Sus scrofa PBK, Lymphokine-activated killer T-cell-originated protein kinase isoform X1

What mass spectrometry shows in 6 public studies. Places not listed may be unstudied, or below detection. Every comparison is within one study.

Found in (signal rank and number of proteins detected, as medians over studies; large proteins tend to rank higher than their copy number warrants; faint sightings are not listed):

* liver; no. 2100 of 5600 (1 study)
* granulosa cells; no. 1900 of 3700 (2 studies, 1500 to 2300)
* anterior pituitary cells; no. 2900 of 6400 (1 study)
* pancreas; no. 2900 of 6000 (1 study)
* pancreatic ductal organoids; no. 4000 of 8300 (1 study)

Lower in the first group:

* liver of 3-day-old wild-type piglets; born to hyperglycemic mothers vs born to normoglycemic mothers: 1.6-fold (n=9)